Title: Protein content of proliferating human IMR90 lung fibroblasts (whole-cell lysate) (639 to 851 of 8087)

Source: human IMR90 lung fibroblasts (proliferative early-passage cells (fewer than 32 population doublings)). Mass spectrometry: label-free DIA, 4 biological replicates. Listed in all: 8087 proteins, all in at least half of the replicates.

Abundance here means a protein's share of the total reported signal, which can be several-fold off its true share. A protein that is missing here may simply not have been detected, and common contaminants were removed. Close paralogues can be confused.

{"rank": 639, "gene": "TFRC", "share (%)": 0.022}
{"rank": 640, "gene": "PSMD13", "share (%)": 0.022}
{"rank": 641, "gene": "KPNA1", "share (%)": 0.022}
{"rank": 642, "gene": "NES", "share (%)": 0.022}
{"rank": 643, "gene": "MFGE8", "share (%)": 0.022}
{"rank": 644, "gene": "CBR3", "share (%)": 0.022}
{"rank": 645, "gene": "COL12A1", "share (%)": 0.022}
{"rank": 646, "gene": "HSPB6", "share (%)": 0.022}
{"rank": 647, "gene": "CC2D1B", "share (%)": 0.022}
{"rank": 648, "gene": "RBM39", "share (%)": 0.022}
{"rank": 649, "gene": "ATP2A2", "share (%)": 0.022}
{"rank": 650, "gene": "CLDN11", "share (%)": 0.022}
{"rank": 651, "gene": "MMP14", "share (%)": 0.021}
{"rank": 652, "gene": "SERPINB6", "share (%)": 0.021}
{"rank": 653, "gene": "DCTN2", "share (%)": 0.021}
{"rank": 654, "gene": "FUBP1", "share (%)": 0.021}
{"rank": 655, "gene": "CKAP5", "share (%)": 0.021}
{"rank": 656, "gene": "ATP5PO", "share (%)": 0.021}
{"rank": 657, "gene": "RAD23B", "share (%)": 0.021}
{"rank": 658, "gene": "AP2A2", "share (%)": 0.021}
{"rank": 659, "gene": "CSTB", "share (%)": 0.021}
{"rank": 660, "gene": "PSMD12", "share (%)": 0.021}
{"rank": 661, "gene": "SLC3A2", "share (%)": 0.021}
{"rank": 662, "gene": "PSMB3", "share (%)": 0.021}
{"rank": 663, "gene": "SEC13", "share (%)": 0.021}
{"rank": 664, "gene": "SQSTM1", "share (%)": 0.021}
{"rank": 665, "gene": "ACO1", "share (%)": 0.021}
{"rank": 666, "gene": "AARS1", "share (%)": 0.021}
{"rank": 667, "gene": "GCN1", "share (%)": 0.021}
{"rank": 668, "gene": "SNRPA", "share (%)": 0.021}
{"rank": 669, "gene": "ELOB", "share (%)": 0.021}
{"rank": 670, "gene": "HPS6", "share (%)": 0.021}
{"rank": 671, "gene": "ATP1A1", "share (%)": 0.021}
{"rank": 672, "gene": "PSMD14", "share (%)": 0.021}
{"rank": 673, "gene": "ALCAM", "share (%)": 0.021}
{"rank": 674, "gene": "TOM1L1", "share (%)": 0.021}
{"rank": 675, "gene": "TSPAN3", "share (%)": 0.021}
{"rank": 676, "gene": "IGF2BP3", "share (%)": 0.021}
{"rank": 677, "gene": "PPA1", "share (%)": 0.02}
{"rank": 678, "gene": "NARS1", "share (%)": 0.02}
{"rank": 679, "gene": "KPNA2", "share (%)": 0.02}
{"rank": 680, "gene": "ANXA11", "share (%)": 0.02}
{"rank": 681, "gene": "REXO2", "share (%)": 0.02}
{"rank": 682, "gene": "SERPINE1", "share (%)": 0.02}
{"rank": 683, "gene": "SEC23A", "share (%)": 0.02}
{"rank": 684, "gene": "PMM2", "share (%)": 0.02}
{"rank": 685, "gene": "GNB1", "share (%)": 0.02}
{"rank": 686, "gene": "ALYREF", "share (%)": 0.02}
{"rank": 687, "gene": "BANF1", "share (%)": 0.02}
{"rank": 688, "gene": "GART", "share (%)": 0.02}
{"rank": 689, "gene": "ERH", "share (%)": 0.02}
{"rank": 690, "gene": "PDLIM2", "share (%)": 0.02}
{"rank": 691, "gene": "ATP6V1C1", "share (%)": 0.02}
{"rank": 692, "gene": "CCN2", "share (%)": 0.02}
{"rank": 693, "gene": "SPTAN1", "share (%)": 0.02}
{"rank": 694, "gene": "ARL1", "share (%)": 0.02}
{"rank": 695, "gene": "ATP1B3", "share (%)": 0.02}
{"rank": 696, "gene": "MYO1C", "share (%)": 0.02}
{"rank": 697, "gene": "EIF2S3", "share (%)": 0.02}
{"rank": 698, "gene": "RBM3", "share (%)": 0.02}
{"rank": 699, "gene": "CORO1B", "share (%)": 0.02}
{"rank": 700, "gene": "SYPL1", "share (%)": 0.02}
{"rank": 701, "gene": "PDGFRA", "share (%)": 0.02}
{"rank": 702, "gene": "IKBIP", "share (%)": 0.02}
{"rank": 703, "gene": "LMAN2", "share (%)": 0.02}
{"rank": 704, "gene": "EFHD2", "share (%)": 0.02}
{"rank": 705, "gene": "HK1", "share (%)": 0.02}
{"rank": 706, "gene": "FHL2", "share (%)": 0.02}
{"rank": 707, "gene": "CBR1", "share (%)": 0.019}
{"rank": 708, "gene": "USP5", "share (%)": 0.019}
{"rank": 709, "gene": "TMPO", "share (%)": 0.019}
{"rank": 710, "gene": "XPO1", "share (%)": 0.019}
{"rank": 711, "gene": "ARHGAP1", "share (%)": 0.019}
{"rank": 712, "gene": "CLIP1", "share (%)": 0.019}
{"rank": 713, "gene": "CDC42", "share (%)": 0.019}
{"rank": 714, "gene": "SAE1", "share (%)": 0.019}
{"rank": 715, "gene": "ACAT2", "share (%)": 0.019}
{"rank": 716, "gene": "ASPH", "share (%)": 0.019}
{"rank": 717, "gene": "PSMD11", "share (%)": 0.019}
{"rank": 718, "gene": "LOX", "share (%)": 0.019}
{"rank": 719, "gene": "COX4I1", "share (%)": 0.019}
{"rank": 720, "gene": "DDX17", "share (%)": 0.019}
{"rank": 721, "gene": "CAPRIN1", "share (%)": 0.019}
{"rank": 722, "gene": "CPNE3", "share (%)": 0.019}
{"rank": 723, "gene": "NNT", "share (%)": 0.019}
{"rank": 724, "gene": "PSMD7", "share (%)": 0.019}
{"rank": 725, "gene": "MTCL1", "share (%)": 0.019}
{"rank": 726, "gene": "HIBCH", "share (%)": 0.019}
{"rank": 727, "gene": "RTCB", "share (%)": 0.019}
{"rank": 728, "gene": "PDCD6IP", "share (%)": 0.019}
{"rank": 729, "gene": "HADHB", "share (%)": 0.019}
{"rank": 730, "gene": "CD47", "share (%)": 0.019}
{"rank": 731, "gene": "EPRS1", "share (%)": 0.019}
{"rank": 732, "gene": "TBCA", "share (%)": 0.019}
{"rank": 733, "gene": "STOM", "share (%)": 0.019}
{"rank": 734, "gene": "PSME1", "share (%)": 0.019}
{"rank": 735, "gene": "USP14", "share (%)": 0.019}
{"rank": 736, "gene": "PTMA", "share (%)": 0.019}
{"rank": 737, "gene": "ALDH18A1", "share (%)": 0.019}
{"rank": 738, "gene": "HARS1", "share (%)": 0.019}
{"rank": 739, "gene": "LRPPRC", "share (%)": 0.019}
{"rank": 740, "gene": "CAPN1", "share (%)": 0.019}
{"rank": 741, "gene": "KIF5B", "share (%)": 0.019}
{"rank": 742, "gene": "SRSF6", "share (%)": 0.019}
{"rank": 743, "gene": "RRAS", "share (%)": 0.019}
{"rank": 744, "gene": "MGST1", "share (%)": 0.019}
{"rank": 745, "gene": "GLUD1", "share (%)": 0.019}
{"rank": 746, "gene": "USP48", "share (%)": 0.019}
{"rank": 747, "gene": "OLA1", "share (%)": 0.019}
{"rank": 748, "gene": "IPO7", "share (%)": 0.019}
{"rank": 749, "gene": "MANF", "share (%)": 0.019}
{"rank": 750, "gene": "IMMT", "share (%)": 0.019}
{"rank": 751, "gene": "GFPT1", "share (%)": 0.019}
{"rank": 752, "gene": "TRIP10", "share (%)": 0.019}
{"rank": 753, "gene": "EIF6", "share (%)": 0.019}
{"rank": 754, "gene": "HP1BP3", "share (%)": 0.019}
{"rank": 755, "gene": "AFG3L2", "share (%)": 0.019}
{"rank": 756, "gene": "PSMA2", "share (%)": 0.019}
{"rank": 757, "gene": "SMS", "share (%)": 0.019}
{"rank": 758, "gene": "PARVA", "share (%)": 0.019}
{"rank": 759, "gene": "LONP1", "share (%)": 0.019}
{"rank": 760, "gene": "CMPK1", "share (%)": 0.019}
{"rank": 761, "gene": "ZC3H7B", "share (%)": 0.019}
{"rank": 762, "gene": "MIF", "share (%)": 0.019}
{"rank": 763, "gene": "MARS1", "share (%)": 0.019}
{"rank": 764, "gene": "GLRX3", "share (%)": 0.019}
{"rank": 765, "gene": "DLST", "share (%)": 0.018}
{"rank": 766, "gene": "RPS21", "share (%)": 0.018}
{"rank": 767, "gene": "UBE2L3", "share (%)": 0.018}
{"rank": 768, "gene": "DNAJA1", "share (%)": 0.018}
{"rank": 769, "gene": "AP2S1", "share (%)": 0.018}
{"rank": 770, "gene": "FLNB", "share (%)": 0.018}
{"rank": 771, "gene": "KARS1", "share (%)": 0.018}
{"rank": 772, "gene": "ATP5F1C", "share (%)": 0.018}
{"rank": 773, "gene": "ESD", "share (%)": 0.018}
{"rank": 774, "gene": "PPA2", "share (%)": 0.018}
{"rank": 775, "gene": "DDB1", "share (%)": 0.018}
{"rank": 776, "gene": "NUDC", "share (%)": 0.018}
{"rank": 777, "gene": "PNPT1", "share (%)": 0.018}
{"rank": 778, "gene": "DDX6", "share (%)": 0.018}
{"rank": 779, "gene": "COX5A", "share (%)": 0.018}
{"rank": 780, "gene": "HMGB2", "share (%)": 0.018}
{"rank": 781, "gene": "NASP", "share (%)": 0.018}
{"rank": 782, "gene": "USO1", "share (%)": 0.018}
{"rank": 783, "gene": "NRM", "share (%)": 0.018}
{"rank": 784, "gene": "TWF1", "share (%)": 0.018}
{"rank": 785, "gene": "ATP5F1D", "share (%)": 0.018}
{"rank": 786, "gene": "SSRP1", "share (%)": 0.018}
{"rank": 787, "gene": "TCIRG1", "share (%)": 0.018}
{"rank": 788, "gene": "DLD", "share (%)": 0.018}
{"rank": 789, "gene": "ATP6V1A", "share (%)": 0.018}
{"rank": 790, "gene": "SPTBN1", "share (%)": 0.018}
{"rank": 791, "gene": "GET3", "share (%)": 0.018}
{"rank": 792, "gene": "AP2A1", "share (%)": 0.018}
{"rank": 793, "gene": "LRBA", "share (%)": 0.018}
{"rank": 794, "gene": "CAVIN3", "share (%)": 0.018}
{"rank": 795, "gene": "CTNNA1", "share (%)": 0.018}
{"rank": 796, "gene": "MACROH2A2", "share (%)": 0.018}
{"rank": 797, "gene": "UNC45A", "share (%)": 0.018}
{"rank": 798, "gene": "PSMB1", "share (%)": 0.017}
{"rank": 799, "gene": "SDCBP", "share (%)": 0.017}
{"rank": 800, "gene": "SCP2", "share (%)": 0.017}
{"rank": 801, "gene": "PGM3", "share (%)": 0.017}
{"rank": 802, "gene": "SLC38A2", "share (%)": 0.017}
{"rank": 803, "gene": "NAGK", "share (%)": 0.017}
{"rank": 804, "gene": "EIF4E", "share (%)": 0.017}
{"rank": 805, "gene": "HNRNPUL2", "share (%)": 0.017}
{"rank": 806, "gene": "PFN2", "share (%)": 0.017}
{"rank": 807, "gene": "GALNT2", "share (%)": 0.017}
{"rank": 808, "gene": "WARS1", "share (%)": 0.017}
{"rank": 809, "gene": "DARS1", "share (%)": 0.017}
{"rank": 810, "gene": "IDH2", "share (%)": 0.017}
{"rank": 811, "gene": "RAB32", "share (%)": 0.017}
{"rank": 812, "gene": "HM13", "share (%)": 0.017}
{"rank": 813, "gene": "PSMD3", "share (%)": 0.017}
{"rank": 814, "gene": "TXNL1", "share (%)": 0.017}
{"rank": 815, "gene": "H1-3", "share (%)": 0.017}
{"rank": 816, "gene": "AAK1", "share (%)": 0.017}
{"rank": 817, "gene": "CRTAP", "share (%)": 0.017}
{"rank": 818, "gene": "RPS27L", "share (%)": 0.017}
{"rank": 819, "gene": "ACOT7", "share (%)": 0.017}
{"rank": 820, "gene": "OLFML3", "share (%)": 0.017}
{"rank": 821, "gene": "GTF3C1", "share (%)": 0.017}
{"rank": 822, "gene": "TFG", "share (%)": 0.017}
{"rank": 823, "gene": "SARS1", "share (%)": 0.017}
{"rank": 824, "gene": "IDE", "share (%)": 0.017}
{"rank": 825, "gene": "SCRN1", "share (%)": 0.017}
{"rank": 826, "gene": "DEK", "share (%)": 0.017}
{"rank": 827, "gene": "RAB14", "share (%)": 0.017}
{"rank": 828, "gene": "PSMB5", "share (%)": 0.017}
{"rank": 829, "gene": "PSMB7", "share (%)": 0.017}
{"rank": 830, "gene": "GDI1", "share (%)": 0.017}
{"rank": 831, "gene": "SF3B3", "share (%)": 0.017}
{"rank": 832, "gene": "PPP5C", "share (%)": 0.017}
{"rank": 833, "gene": "CKB", "share (%)": 0.017}
{"rank": 834, "gene": "U2AF1", "share (%)": 0.017}
{"rank": 835, "gene": "UBE2I", "share (%)": 0.017}
{"rank": 836, "gene": "SLC1A5", "share (%)": 0.017}
{"rank": 837, "gene": "RECQL", "share (%)": 0.017}
{"rank": 838, "gene": "COPE", "share (%)": 0.017}
{"rank": 839, "gene": "DSP", "share (%)": 0.017}
{"rank": 840, "gene": "EIF3G", "share (%)": 0.017}
{"rank": 841, "gene": "KPNA6", "share (%)": 0.017}
{"rank": 842, "gene": "RUVBL1", "share (%)": 0.017}
{"rank": 843, "gene": "NPEPPS", "share (%)": 0.017}
{"rank": 844, "gene": "PSMC4", "share (%)": 0.017}
{"rank": 845, "gene": "SEC61B", "share (%)": 0.016}
{"rank": 846, "gene": "CEP170", "share (%)": 0.016}
{"rank": 847, "gene": "TXNDC12", "share (%)": 0.016}
{"rank": 848, "gene": "LMO7", "share (%)": 0.016}
{"rank": 849, "gene": "RTN3", "share (%)": 0.016}
{"rank": 850, "gene": "RSU1", "share (%)": 0.016}
{"rank": 851, "gene": "OTUB1", "share (%)": 0.016}